## Danio rerio ifi44f3 – Interferon-induced protein 44-like isoform X1 [A0A8M1RFT6]

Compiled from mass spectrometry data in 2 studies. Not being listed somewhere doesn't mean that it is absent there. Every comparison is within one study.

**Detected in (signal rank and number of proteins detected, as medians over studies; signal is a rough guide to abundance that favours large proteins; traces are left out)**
• liver — #3400 of 5200 (1 study)

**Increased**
• day 28 (late stationary phase) vs day 4 (early exponential phase) [zebrafish PAC2 embryonic cell line cultured cells]: 1.6-fold (n=3)
• day 18 (early stationary phase) vs day 7 (mid-exponential phase) [zebrafish PAC2 embryonic cell line cultured cells]: 1.7-fold (n=3)